Title: Gallus gallus MCUR1 – Uncharacterized protein [E1BZ36]

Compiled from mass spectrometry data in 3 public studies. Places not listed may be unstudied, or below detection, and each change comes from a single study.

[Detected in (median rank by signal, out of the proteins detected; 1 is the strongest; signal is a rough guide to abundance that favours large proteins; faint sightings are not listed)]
• DT40 cells: rank 2700 of 6100 (1 study)
• chondrogenic micromass culture: rank 3600 of 5900 (1 study)

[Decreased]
• chondrogenic micromass cultures from chicken embryonic limb bud chondroprogenitor cells; day 15 vs day 1 of chondrogenic culture: 1.5-fold (n=3)
• chondrogenic micromass cultures from chicken embryonic limb bud chondroprogenitor cells; day 6 vs day 1 of chondrogenic culture: 2.2-fold (n=3)

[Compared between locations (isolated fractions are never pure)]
• Gallus gallus embryo cells; migrasomes (trypsin) vs cell body: 1.9-fold higher (n=2)